## 15-cis-phytoene desaturase, chloroplastic/chromoplastic (PDS), Arabidopsis thaliana

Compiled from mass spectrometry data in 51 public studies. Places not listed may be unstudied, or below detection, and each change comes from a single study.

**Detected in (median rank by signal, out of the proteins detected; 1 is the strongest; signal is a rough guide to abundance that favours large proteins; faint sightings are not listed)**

• shoot [no. 790 of 4400 (5 studies, 600 to 1500)]
• leaf epidermis [no. 840 of 3700 (1 study)]
• leaf [no. 880 of 2800 (10 studies, middle half 840 to 980)]
• leaf epidermis (Arabidopsis thaliana with Fusarium graminearum) [no. 1000 of 3600 (1 study)]
• rosette [no. 1300 of 3800 (3 studies, 970 to 1500)]
• seedling [no. 1400 of 4100 (16 studies, middle half 1200 to 1400)]
• seedling (Arabidopsis thaliana with Actinacidiphila cocklensis) [no. 1300 of 2400 (1 study)]
• seedling (Arabidopsis thaliana with Actinacidiphila bryophytorum) [no. 1300 of 2400 (1 study)]
• whole plant [no. 2100 of 4600 (5 studies, 1400 to 3700)]
• root [no. 3200 of 7600 (3 studies, 2100 to 3300)]
• cultured cells [no. 3000 of 5100 (2 studies, 1700 to 4300)]
• seed [no. 5200 of 7800 (1 study)]

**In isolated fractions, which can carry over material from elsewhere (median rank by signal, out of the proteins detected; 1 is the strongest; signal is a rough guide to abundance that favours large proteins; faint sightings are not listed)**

• leaf, chloroplasts [no. 130 of 1400 (1 study)]
• shoot, thylakoids [no. 210 of 2600 (1 study)]
• thylakoid, stroma lamellae [no. 91 of 410 (1 study)]
• leaf, thylakoid BN-PAGE band 1 [no. 130 of 460 (1 study)]
• leaf, thylakoid membranes [no. 390 of 1500 (2 studies, 200 to 590)]
• chloroplasts [no. 980 of 3700 (1 study)]

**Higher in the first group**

• whole seedlings of Arabidopsis thaliana Col-0 grown 3 days in the dark | 72 h white light vs 0 h (etiolated) | 1.9x (n=3)
• whole seedlings of Arabidopsis thaliana Col-0 grown 3 days in the dark | 96 h white light vs 0 h (etiolated) | 1.7x (n=3)
• Arabidopsis thaliana cell suspension cultures | light-grown vs dark-grown | 3.1x (n=4)

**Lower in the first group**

• seeds of Arabidopsis thaliana accession Cvi-0 vs seeds of Arabidopsis thaliana accession Col-0 | Cvi-0 vs Col-0, imbibed seeds, monosomal fraction | 3x (n=3)
• seedlings of Arabidopsis thaliana Col-0 | 150 mM NaCl for 2 days vs untreated, in Col-0 | 3.1x (n=3)
• seedlings of Arabidopsis thaliana bes1-D mutant | 150 mM NaCl for 2 days vs untreated, in bes1-D | 3x (n=3)
• 6-day-old Arabidopsis thaliana Col-0 seedlings | lincomycin vs untreated, in Col-0 | 3.5x (n=3)
• 6-day-old Arabidopsis thaliana gun1-102 mutant seedlings | lincomycin vs untreated, in gun1-102 mutant | 3.1x (n=3)
• Arabidopsis thaliana Col-0 plants | nitrogen starvation vs control with nitrogen | 6.3x (n=4)
• Arabidopsis thaliana plants | nitrogen starvation vs control with nitrogen, in atg8 nine-gene mutant | 2.8x (n=4)